# A0A131XZU4 (putative rna-binding protein musashi) in Ixodes ricinus

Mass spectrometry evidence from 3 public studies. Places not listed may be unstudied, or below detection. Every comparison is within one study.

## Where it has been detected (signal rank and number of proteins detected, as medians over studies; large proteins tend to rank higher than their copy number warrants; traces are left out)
- midgut — rank 270 of 800 (3 studies, 190 to 380)

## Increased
- 4 days after detachment vs unfed, in midgut of adult female Ixodes ricinus ticks: 2.6-fold (n=3)
- 6 days after detachment vs unfed, in midgut of adult female Ixodes ricinus ticks: 3-fold (n=3)